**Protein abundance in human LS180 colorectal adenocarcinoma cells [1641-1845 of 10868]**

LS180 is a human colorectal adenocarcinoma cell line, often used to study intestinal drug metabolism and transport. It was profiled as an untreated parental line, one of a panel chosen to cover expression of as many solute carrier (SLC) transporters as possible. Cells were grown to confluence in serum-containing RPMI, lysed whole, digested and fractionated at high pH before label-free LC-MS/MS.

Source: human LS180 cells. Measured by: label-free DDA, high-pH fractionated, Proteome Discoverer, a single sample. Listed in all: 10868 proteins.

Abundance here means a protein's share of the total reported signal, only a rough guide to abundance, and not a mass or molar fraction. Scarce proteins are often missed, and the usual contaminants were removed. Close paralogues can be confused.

| rank | gene | abundance (%) |
| --- | --- | --- |
| 1641 | FKBP8 | 0.011 |
| 1642 | GPX1 | 0.011 |
| 1643 | HIBADH | 0.011 |
| 1644 | GLB1 | 0.011 |
| 1645 | CUL1 | 0.011 |
| 1646 | TUBGCP2 | 0.011 |
| 1647 | CSTF3 | 0.011 |
| 1648 | INPP5D | 0.011 |
| 1649 | CPS1 | 0.011 |
| 1650 | SLC25A11 | 0.011 |
| 1651 | TXNDC12 | 0.011 |
| 1652 | FLOT2 | 0.011 |
| 1653 | KEAP1 | 0.011 |
| 1654 | GAA | 0.011 |
| 1655 | KIF11 | 0.011 |
| 1656 | RAB6A | 0.011 |
| 1657 | PAIP1 | 0.011 |
| 1658 | TFAM | 0.011 |
| 1659 | STK39 | 0.011 |
| 1660 | NUDT19 | 0.011 |
| 1661 | ARHGEF2 | 0.011 |
| 1662 | RRP1 | 0.011 |
| 1663 | GNB2 | 0.011 |
| 1664 | HAUS3 | 0.011 |
| 1665 | PRKRA | 0.011 |
| 1666 | SGPL1 | 0.011 |
| 1667 | RFC5 | 0.011 |
| 1668 | UTP15 | 0.011 |
| 1669 | BROX | 0.011 |
| 1670 | LYPLA1 | 0.011 |
| 1671 | ZC3H11A | 0.011 |
| 1672 | SMS | 0.011 |
| 1673 | RABGGTA | 0.011 |
| 1674 | GTF2F1 | 0.011 |
| 1675 | DUT | 0.011 |
| 1676 | NIFK | 0.011 |
| 1677 | COPS6 | 0.011 |
| 1678 | CELF1 | 0.011 |
| 1679 | PREB | 0.011 |
| 1680 | ZNF326 | 0.011 |
| 1681 | UTP18 | 0.011 |
| 1682 | TSG101 | 0.011 |
| 1683 | EXOC2 | 0.011 |
| 1684 | DFFA | 0.011 |
| 1685 | LUC7L3 | 0.011 |
| 1686 | WDHD1 | 0.011 |
| 1687 | CCDC86 | 0.011 |
| 1688 | ISG15 | 0.011 |
| 1689 | ERBIN | 0.011 |
| 1690 | AMPD2 | 0.011 |
| 1691 | GALNT7 | 0.011 |
| 1692 | DIP2B | 0.011 |
| 1693 | RAI1 | 0.011 |
| 1694 | ABCF2 | 0.011 |
| 1695 | LARP7 | 0.011 |
| 1696 | NBAS | 0.011 |
| 1697 | CLASP2 | 0.011 |
| 1698 | SNX9 | 0.011 |
| 1699 | POLDIP2 | 0.011 |
| 1700 | GPX4 | 0.011 |
| 1701 | HBS1L | 0.01 |
| 1702 | APPL1 | 0.01 |
| 1703 | LIG1 | 0.01 |
| 1704 | UBE3C | 0.01 |
| 1705 | CCDC93 | 0.01 |
| 1706 | NUP62 | 0.01 |
| 1707 | NKRF | 0.01 |
| 1708 | UBR5 | 0.01 |
| 1709 | SEPHS1 | 0.01 |
| 1710 | STARD10 | 0.01 |
| 1711 | SCRN1 | 0.01 |
| 1712 | SYNE3 | 0.01 |
| 1713 | SPATS2L | 0.01 |
| 1714 | NEK9 | 0.01 |
| 1715 | PRPS1 | 0.01 |
| 1716 | ATP5PF | 0.01 |
| 1717 | NUP188 | 0.01 |
| 1718 | MAVS | 0.01 |
| 1719 | DERA | 0.01 |
| 1720 | SF3B6 | 0.01 |
| 1721 | ANKHD1 | 0.01 |
| 1722 | YBX3 | 0.01 |
| 1723 | IDI1 | 0.01 |
| 1724 | TRNT1 | 0.01 |
| 1725 | SWAP70 | 0.01 |
| 1726 | DCXR | 0.01 |
| 1727 | SETD3 | 0.01 |
| 1728 | ATP5F1D | 0.01 |
| 1729 | NUDCD2 | 0.01 |
| 1730 | VPS4B | 0.01 |
| 1731 | KPNA2 | 0.01 |
| 1732 | GIGYF2 | 0.01 |
| 1733 | NDUFB4 | 0.01 |
| 1734 | NFKB1 | 0.01 |
| 1735 | RAD21 | 0.01 |
| 1736 | SEC24A | 0.01 |
| 1737 | GRWD1 | 0.01 |
| 1738 | UBA3 | 0.01 |
| 1739 | NLE1 | 0.01 |
| 1740 | PPP2R1B | 0.01 |
| 1741 | TRIP10 | 0.01 |
| 1742 | DNAJC3 | 0.01 |
| 1743 | RPL39 | 0.01 |
| 1744 | ADI1 | 0.01 |
| 1745 | BAIAP2L1 | 0.01 |
| 1746 | SEH1L | 0.01 |
| 1747 | SCYL1 | 0.01 |
| 1748 | VAC14 | 0.01 |
| 1749 | BANF1 | 0.01 |
| 1750 | TIMM50 | 0.01 |
| 1751 | CPSF7 | 0.01 |
| 1752 | IMPDH1 | 0.01 |
| 1753 | RFC1 | 0.01 |
| 1754 | BCAS2 | 0.01 |
| 1755 | PRPS2 | 0.01 |
| 1756 | URB2 | 0.01 |
| 1757 | HM13 | 0.01 |
| 1758 | MPHOSPH10 | 0.01 |
| 1759 | CUL4B | 0.01 |
| 1760 | ST13 | 0.01 |
| 1761 | BLMH | 0.01 |
| 1762 | UBE4A | 0.01 |
| 1763 | GADD45GIP1 | 0.01 |
| 1764 | VPS9D1 | 0.01 |
| 1765 | RBM22 | 0.01 |
| 1766 | NDRG1 | 0.01 |
| 1767 | PCCB | 0.0099 |
| 1768 | NELFB | 0.0099 |
| 1769 | SEC61A1 | 0.0099 |
| 1770 | USP47 | 0.0099 |
| 1771 | RPA2 | 0.0099 |
| 1772 | RANBP3 | 0.0099 |
| 1773 | INTS1 | 0.0099 |
| 1774 | ARL1 | 0.0099 |
| 1775 | MRPL9 | 0.0099 |
| 1776 | FAH | 0.0099 |
| 1777 | SMARCD2 | 0.0099 |
| 1778 | HEBP1 | 0.0099 |
| 1779 | ELOB | 0.0099 |
| 1780 | RTCA | 0.0099 |
| 1781 | MEPCE | 0.0099 |
| 1782 | CAB39 | 0.0099 |
| 1783 | ARID1A | 0.0098 |
| 1784 | NAA25 | 0.0098 |
| 1785 | PDHX | 0.0098 |
| 1786 | MYH10 | 0.0098 |
| 1787 | DDX50 | 0.0098 |
| 1788 | MPHOSPH8 | 0.0098 |
| 1789 | SVIL | 0.0098 |
| 1790 | RAB18 | 0.0098 |
| 1791 | JPT2 | 0.0098 |
| 1792 | NUP88 | 0.0098 |
| 1793 | CLASP1 | 0.0098 |
| 1794 | HMBS | 0.0098 |
| 1795 | THOC5 | 0.0098 |
| 1796 | RFC3 | 0.0098 |
| 1797 | STAT6 | 0.0098 |
| 1798 | FAM98A | 0.0098 |
| 1799 | GTPBP1 | 0.0098 |
| 1800 | MDC1 | 0.0098 |
| 1801 | LEMD3 | 0.0098 |
| 1802 | THOC1 | 0.0098 |
| 1803 | UTRN | 0.0097 |
| 1804 | PPFIA1 | 0.0097 |
| 1805 | WDR5 | 0.0097 |
| 1806 | OGA | 0.0097 |
| 1807 | PSMF1 | 0.0097 |
| 1808 | TERF2IP | 0.0097 |
| 1809 | SMARCC2 | 0.0097 |
| 1810 | AIFM2 | 0.0097 |
| 1811 | TRIP11 | 0.0097 |
| 1812 | DAD1 | 0.0097 |
| 1813 | GMPR2 | 0.0097 |
| 1814 | RBM12B | 0.0097 |
| 1815 | MRPS30 | 0.0097 |
| 1816 | MRPL47 | 0.0097 |
| 1817 | RBM28 | 0.0097 |
| 1818 | THNSL1 | 0.0097 |
| 1819 | CTH | 0.0097 |
| 1820 | MRPL11 | 0.0097 |
| 1821 | SMARCA4 | 0.0097 |
| 1822 | WRNIP1 | 0.0096 |
| 1823 | PHF3 | 0.0096 |
| 1824 | MRPL22 | 0.0096 |
| 1825 | COX6A1 | 0.0096 |
| 1826 | IK | 0.0096 |
| 1827 | CEBPZ | 0.0096 |
| 1828 | CDC73 | 0.0096 |
| 1829 | DDX24 | 0.0096 |
| 1830 | COASY | 0.0096 |
| 1831 | DNAJC2 | 0.0096 |
| 1832 | DUSP23 | 0.0096 |
| 1833 | PSMD9 | 0.0096 |
| 1834 | NDUFV2 | 0.0096 |
| 1835 | EXOC3 | 0.0096 |
| 1836 | ZC3H14 | 0.0096 |
| 1837 | SCLY | 0.0096 |
| 1838 | CTPS2 | 0.0096 |
| 1839 | KIF13B | 0.0095 |
| 1840 | MPST | 0.0095 |
| 1841 | XPNPEP3 | 0.0095 |
| 1842 | NSFL1C | 0.0095 |
| 1843 | TRIM16 | 0.0095 |
| 1844 | SYAP1 | 0.0095 |
| 1845 | KPNA4 | 0.0095 |